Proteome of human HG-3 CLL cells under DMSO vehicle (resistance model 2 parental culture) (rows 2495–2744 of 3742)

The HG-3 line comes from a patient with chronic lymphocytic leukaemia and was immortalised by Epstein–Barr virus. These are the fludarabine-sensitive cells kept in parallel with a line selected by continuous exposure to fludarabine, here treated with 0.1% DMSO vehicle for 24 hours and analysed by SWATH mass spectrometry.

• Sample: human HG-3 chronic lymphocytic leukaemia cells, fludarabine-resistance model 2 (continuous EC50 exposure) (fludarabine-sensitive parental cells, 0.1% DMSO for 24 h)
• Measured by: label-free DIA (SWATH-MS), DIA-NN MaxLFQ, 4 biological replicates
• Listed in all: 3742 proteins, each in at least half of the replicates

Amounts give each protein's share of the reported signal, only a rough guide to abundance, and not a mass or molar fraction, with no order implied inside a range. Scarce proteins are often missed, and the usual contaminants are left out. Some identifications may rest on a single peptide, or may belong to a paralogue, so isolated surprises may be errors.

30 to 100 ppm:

| gene name | name |
| --- | --- |
| ABCA7 | Phospholipid-transporting ATPase ABCA7 |
| ABCB10 | ATP-binding cassette sub-family B member 10, mitochondrial |
| ABRAXAS2 | BRISC complex subunit Abraxas 2 |
| ACAP1 | Arf-GAP with coiled-coil, ANK repeat and PH domain-containing protein 1 |
| ACBD3 | Golgi resident protein GCP60 |
| ACSL5 | Long-chain-fatty-acid--CoA ligase 5 |
| ADD3 | Gamma-adducin |
| ADO | 2-aminoethanethiol dioxygenase |
| AGO2 | Protein argonaute-2 |
| AMDHD2 | N-acetylglucosamine-6-phosphate deacetylase |
| ANAPC1 | Anaphase-promoting complex subunit 1 |
| ANKFY1 | Rabankyrin-5 |
| APBB1IP | Amyloid beta A4 precursor protein-binding family B member 1-interacting protein |
| APOOL | MICOS complex subunit MIC27 |
| ARHGAP18 | Rho GTPase-activating protein 18 |
| ARID3B | AT-rich interactive domain-containing protein 3B |
| ATM | Serine-protein kinase ATM |
| ATP13A1 | Endoplasmic reticulum transmembrane helix translocase |
| ATP2C1 | Calcium-transporting ATPase type 2C member 1 |
| ATP6AP1 | V-type proton ATPase subunit S1 |
| ATP6V1C1 | V-type proton ATPase subunit C 1 |
| BAZ1B | Tyrosine-protein kinase BAZ1B |
| BCL2 | Apoptosis regulator Bcl-2 |
| BECN1 | Beclin-1 |
| BID | BH3-interacting domain death agonist |
| BMS1 | Ribosome biogenesis protein BMS1 homolog |
| BRD4 | Bromodomain-containing protein 4 |
| BTAF1 | TATA-binding protein-associated factor 172 |
| CAPN7 | Calpain-7 |
| CARD16 | Caspase recruitment domain-containing protein 16 |
| CASP7 | Caspase-7 |
| CBLL1 | E3 ubiquitin-protein ligase Hakai |
| CCDC22 | Coiled-coil domain-containing protein 22 |
| CDC40 | Pre-mRNA-processing factor 17 |
| CDC73 | Parafibromin |
| CDK11B | Cyclin-dependent kinase 11B |
| CEP170 | Centrosomal protein of 170 kDa |
| CERT1 | Ceramide transfer protein |
| CHD1 | Chromodomain-helicase-DNA-binding protein 1 |
| CHUK | Inhibitor of nuclear factor kappa-B kinase subunit alpha |
| CMSS1 | Protein CMSS1 |
| COA6 | Cytochrome c oxidase assembly factor 6 homolog |
| COG6 | Conserved oligomeric Golgi complex subunit 6 |
| COMMD4 | COMM domain-containing protein 4 |
| COQ5 | 2-methoxy-6-polyprenyl-1,4-benzoquinol methylase, mitochondrial |
| COX20 | Cytochrome c oxidase assembly protein COX20, mitochondrial |
| CRK | Adapter molecule crk |
| CRLF3 | Cytokine receptor-like factor 3 |
| CRYZL1 | Quinone oxidoreductase-like protein 1 |
| CSNK1D | Casein kinase I isoform delta |
| CTDP1 | RNA polymerase II subunit A C-terminal domain phosphatase |
| CUSTOS | Protein CUSTOS |
| CYBC1 | Cytochrome b-245 chaperone 1 |
| DBT | Lipoamide acyltransferase component of branched-chain alpha-keto acid dehydrogenase complex, mitochondrial |
| DDX3Y | ATP-dependent RNA helicase DDX3Y |
| DERA | Deoxyribose-phosphate aldolase |
| DNAJC13 | DnaJ homolog subfamily C member 13 |
| DPP7 | Dipeptidyl peptidase 2 |
| DPY30 | Protein dpy-30 homolog |
| DYNC1I2 | Cytoplasmic dynein 1 intermediate chain 2 |
| EIF2B5 | Translation initiation factor eIF2B subunit epsilon |
| ELOVL1 | Very long chain fatty acid elongase 1 |
| EMC4 | ER membrane protein complex subunit 4 |
| FECH | Ferrochelatase, mitochondrial |
| FIS1 | Mitochondrial fission 1 protein |
| FKBP15 | FK506-binding protein 15 |
| FKBP2 | Peptidyl-prolyl cis-trans isomerase FKBP2 |
| FOXK1 | Forkhead box protein K1 |
| GALNT7 | N-acetylgalactosaminyltransferase 7 |
| GATD1 | Glutamine amidotransferase-like class 1 domain-containing protein 1 |
| GCFC2 | Intron Large complex component GCFC2 |
| GGA2 | ADP-ribosylation factor-binding protein GGA2 |
| GLMN | Glomulin |
| GMPR2 | GMP reductase 2 |
| GNL3L | Guanine nucleotide-binding protein-like 3-like protein |
| GOLIM4 | Golgi integral membrane protein 4 |
| GPM6A | Neuronal membrane glycoprotein M6-a |
| HDDC2 | 5'-deoxynucleotidase HDDC2 |
| HDGFL2 | Hepatoma-derived growth factor-related protein 2 |
| HINT2 | Adenosine 5'-monophosphoramidase HINT2 |
| HIP1R | Huntingtin-interacting protein 1-related protein |
| HMGN2 | Non-histone chromosomal protein HMG-17 |
| HMOX1 | Heme oxygenase 1 |
| HPF1 | Histone PARylation factor 1 |
| HSBP1 | Heat shock factor-binding protein 1 |
| HYPK | Huntingtin-interacting protein K |
| INTS1 | Integrator complex subunit 1 |
| INTS10 | Integrator complex subunit 10 |
| INTS12 | Integrator complex subunit 12 |
| IREB2 | Iron-responsive element-binding protein 2 |
| IRF2BP2 | Interferon regulatory factor 2-binding protein 2 |
| ISCA2 | Iron-sulfur cluster assembly 2 homolog, mitochondrial |
| ITSN2 | Intersectin-2 |
| JAK3 | Tyrosine-protein kinase JAK3 |
| JUNB | Transcription factor JunB |
| KCTD21 | BTB/POZ domain-containing protein KCTD21 |
| LCLAT1 | Lysocardiolipin acyltransferase 1 |
| LCMT1 | Leucine carboxyl methyltransferase 1 |
| LIMD1 | LIM domain-containing protein 1 |
| LPCAT4 | Lysophospholipid acyltransferase LPCAT4 |
| LRWD1 | Leucine-rich repeat and WD repeat-containing protein 1 |
| MAIP1 | m-AAA protease-interacting protein 1, mitochondrial |
| MAP2K4 | Dual specificity mitogen-activated protein kinase kinase 4 |
| MARCKSL1 | MARCKS-related protein |
| MCAT | Malonyl-CoA-acyl carrier protein transacylase, mitochondrial |
| MCTS1 | Malignant T-cell-amplified sequence 1 |
| MDP1 | Magnesium-dependent phosphatase 1 |
| MECR | Enoyl-[acyl-carrier-protein] reductase, mitochondrial |
| MED18 | Mediator of RNA polymerase II transcription subunit 18 |
| MED23 | Mediator of RNA polymerase II transcription subunit 23 |
| METTL13 | eEF1A lysine and N-terminal methyltransferase |
| MFSD10 | Major facilitator superfamily domain-containing protein 10 |
| MIA3 | Transport and Golgi organization protein 1 homolog |
| MICAL1 | [F-actin]-monooxygenase MICAL1 |
| MIOS | GATOR2 complex protein MIOS |
| MLF2 | Myeloid leukemia factor 2 |
| MOB3A | MOB kinase activator 3A |
| MPST | 3-mercaptopyruvate sulfurtransferase |
| MRPL41 | Large ribosomal subunit protein mL41 |
| MRPL48 | Large ribosomal subunit protein mL48 |
| MRPS35 | Small ribosomal subunit protein mS35 |
| MRPS5 | Small ribosomal subunit protein uS5m |
| MRPS7 | Small ribosomal subunit protein uS7m |
| MSH3 | DNA mismatch repair protein Msh3 |
| MTA1 | Metastasis-associated protein MTA1 |
| MTPN | Myotrophin |
| MVK | Mevalonate kinase |
| MYO1F | Unconventional myosin-If |
| MYO5A | Unconventional myosin-Va |
| N4BP1 | NEDD4-binding protein 1 |
| NADSYN1 | Glutamine-dependent NAD(+) synthetase |
| NDUFAF7 | Protein arginine methyltransferase NDUFAF7, mitochondrial |
| NEDD9 | Enhancer of filamentation 1 |
| NFYA | Nuclear transcription factor Y subunit alpha |
| NGDN | Neuroguidin |
| NHLRC2 | NHL repeat-containing protein 2 |
| NIPSNAP3A | Protein NipSnap homolog 3A |
| NKRF | NF-kappa-B-repressing factor |
| NR3C1 | Glucocorticoid receptor |
| NUDT16 | U8 snoRNA-decapping enzyme |
| NUP85 | Nuclear pore complex protein Nup85 |
| NXF1 | Nuclear RNA export factor 1 |
| OARD1 | ADP-ribose glycohydrolase OARD1 |
| ORC2 | Origin recognition complex subunit 2 |
| OSBPL7 | Oxysterol-binding protein-related protein 7 |
| PAF1 | RNA polymerase II-associated factor 1 homolog |
| PARP14 | Protein mono-ADP-ribosyltransferase PARP14 |
| PI4KA | Phosphatidylinositol 4-kinase alpha |
| PIH1D1 | PIH1 domain-containing protein 1 |
| PIK3AP1 | Phosphoinositide 3-kinase adapter protein 1 |
| PNPLA6 | Patatin-like phospholipase domain-containing protein 6 |
| POLR1B | DNA-directed RNA polymerase I subunit RPA2 |
| POLR3C | DNA-directed RNA polymerase III subunit RPC3 |
| PPCS | Phosphopantothenate--cysteine ligase |
| PPIG | Peptidyl-prolyl cis-trans isomerase G |
| PPME1 | Protein phosphatase methylesterase 1 |
| PPP1R21 | Protein phosphatase 1 regulatory subunit 21 |
| PPP3CC | Serine/threonine-protein phosphatase 2B catalytic subunit gamma isoform |
| PRKRA | Interferon-inducible double-stranded RNA-dependent protein kinase activator A |
| PSME4 | Proteasome activator complex subunit 4 |
| PTPA | Serine/threonine-protein phosphatase 2A activator |
| QTRT2 | Queuine tRNA-ribosyltransferase accessory subunit 2 |
| RAB11B | Ras-related protein Rab-11B |
| RAB3GAP1 | Rab3 GTPase-activating protein catalytic subunit |
| RASA1 | Ras GTPase-activating protein 1 |
| RASSF2 | Ras association domain-containing protein 2 |
| RASSF5 | Ras association domain-containing protein 5 |
| RBCK1 | RanBP-type and C3HC4-type zinc finger-containing protein 1 |
| RBM19 | Probable RNA-binding protein 19 |
| RBM38 | RNA-binding protein 38 |
| RBM42 | RNA-binding protein 42 |
| RHEB | GTP-binding protein Rheb |
| RHOF | Rho-related GTP-binding protein RhoF |
| RHOT1 | Mitochondrial Rho GTPase 1 |
| RIC8A | Chaperone Ric-8A |
| RNASEH2C | Ribonuclease H2 subunit C |
| RNF114 | E3 ubiquitin-protein ligase RNF114 |
| RPS6KA1 | Ribosomal protein S6 kinase alpha-1 |
| RPTOR | Regulatory-associated protein of mTOR |
| RRP1 | Ribosomal RNA processing protein 1 homolog A |
| RUFY1 | RUN and FYVE domain-containing protein 1 |
| SAP30BP | SAP30-binding protein |
| SARM1 | NAD(+) hydrolase SARM1 |
| SBNO1 | Protein strawberry notch homolog 1 |
| SCLY | Selenocysteine lyase |
| SCYL2 | SCY1-like protein 2 |
| SDE2 | Splicing regulator SDE2 |
| SEC11C | Signal peptidase complex catalytic subunit SEC11C |
| SEC24D | Protein transport protein Sec24D |
| SH3BP1 | SH3 domain-binding protein 1 |
| SHC1 | SHC-transforming protein 1 |
| SIPA1 | Signal-induced proliferation-associated protein 1 |
| SLAIN2 | SLAIN motif-containing protein 2 |
| SLC16A3 | Monocarboxylate transporter 4 |
| SLC4A2 | Anion exchange protein 2 |
| SLC9A7 | Sodium/hydrogen exchanger 7 |
| SMARCC1 | SWI/SNF complex subunit SMARCC1 |
| SMPD4 | Sphingomyelin phosphodiesterase 4 |
| SMYD5 | Protein-lysine N-trimethyltransferase SMYD5 |
| SNX27 | Sorting nexin-27 |
| SPAG9 | C-Jun-amino-terminal kinase-interacting protein 4 |
| SPEN | Msx2-interacting protein |
| SPRYD4 | SPRY domain-containing protein 4 |
| SPTLC2 | Serine palmitoyltransferase 2 |
| SRC | Proto-oncogene tyrosine-protein kinase Src |
| STAG1 | Cohesin subunit SA-1 |
| STK24 | Serine/threonine-protein kinase 24 |
| STK38L | Serine/threonine-protein kinase 38-like |
| STX5 | Syntaxin-5 |
| STX8 | Syntaxin-8 |
| SUGP1 | SURP and G-patch domain-containing protein 1 |
| SUPV3L1 | ATP-dependent RNA helicase SUPV3L1, mitochondrial |
| SUZ12 | Polycomb protein SUZ12 |
| SYF2 | Pre-mRNA-splicing factor SYF2 |
| SYNE3 | Nesprin-3 |
| TACC1 | Transforming acidic coiled-coil-containing protein 1 |
| TAF3 | Transcription initiation factor TFIID subunit 3 |
| TBC1D10B | TBC1 domain family member 10B |
| TBC1D15 | TBC1 domain family member 15 |
| TECR | Very-long-chain enoyl-CoA reductase |
| TFDP1 | Transcription factor Dp-1 |
| THNSL1 | Threonine synthase-like 1 |
| THOC2 | THO complex subunit 2 |
| TIMM17B | Mitochondrial import inner membrane translocase subunit Tim17-B |
| TJP2 | Tight junction protein 2 |
| TMEM11 | Transmembrane protein 11, mitochondrial |
| TNPO2 | Transportin-2 |
| TRAFD1 | TRAF-type zinc finger domain-containing protein 1 |
| TRIM56 | E3 ubiquitin-protein ligase TRIM56 |
| TTC28 | Tetratricopeptide repeat protein 28 |
| UBE2G2 | Ubiquitin-conjugating enzyme E2 G2 |
| UBE2V2 | Ubiquitin-conjugating enzyme E2 variant 2 |
| UBQLN1 | Ubiquilin-1 |
| UCKL1 | Uridine-cytidine kinase-like 1 |
| UQCC6 | Ubiquinol-cytochrome c reductase complex assembly factor 6 |
| URI1 | Unconventional prefoldin RPB5 interactor 1 |
| VCPIP1 | Deubiquitinating protein VCPIP1 |
| VPS16 | Vacuolar protein sorting-associated protein 16 homolog |
| VPS37B | Vacuolar protein sorting-associated protein 37B |
| VPS4A | Vacuolar protein sorting-associated protein 4A |
| WARS2 | Tryptophan--tRNA ligase, mitochondrial |
| WDR11 | WD repeat-containing protein 11 |
| WTAP | Pre-mRNA-splicing regulator WTAP |
| YARS2 | Tyrosine--tRNA ligase, mitochondrial |
| YTHDC1 | YTH domain-containing protein 1 |
| YTHDC2 | 3'-5' RNA helicase YTHDC2 |
| YTHDF3 | YTH domain-containing family protein 3 |
| ZDHHC13 | Palmitoyltransferase ZDHHC13 |
| ZNF609 | Zinc finger protein 609 |
| ZNRD2 | Protein ZNRD2 |